== Macaca mulatta Follistatin-related protein 1 (FSTL1) [A0A1D5Q5V4] ==

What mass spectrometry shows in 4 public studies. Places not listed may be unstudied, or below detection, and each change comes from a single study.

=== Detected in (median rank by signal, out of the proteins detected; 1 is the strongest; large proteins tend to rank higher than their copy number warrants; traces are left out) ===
cerebrospinal fluid — #120 of 750 (1 study)
seminal plasma — #780 of 1600 (1 study)
femoral artery — #2000 of 3500 (1 study)
pituitary gland — #2900 of 7200 (1 study)
aortic arch — #2500 of 4800 (1 study)
carotid artery — #2600 of 4500 (1 study)
uterus — #3000 of 4800 (1 study)
thyroid gland — #3300 of 5000 (1 study)
fallopian tube — #4200 of 6400 (1 study)

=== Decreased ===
albumin-depleted amniotic fluid from pregnant rhesus macaques; gestation day 110 vs day 85: 1.4-fold (n=7)